Oryza sativa Os01g0566900, Os01g0566900 protein [A0A0P0V4C6]

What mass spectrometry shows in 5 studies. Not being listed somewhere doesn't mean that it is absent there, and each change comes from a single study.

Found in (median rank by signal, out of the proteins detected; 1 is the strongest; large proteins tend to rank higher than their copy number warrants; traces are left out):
seed | no. 660 of 6000 (1 study)
leaf | no. 2100 of 7500 (3 studies, 1200 to 4000)
shoot | no. 2200 of 4300 (1 study)
shoot (Oryza sativa with Rhizoctonia solani) | no. 2200 of 4300 (1 study)
seedling | no. 2300 of 4200 (1 study)

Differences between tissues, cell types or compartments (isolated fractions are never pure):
seed vs leaf — Oryza sativa — 2.4-fold higher (n=3)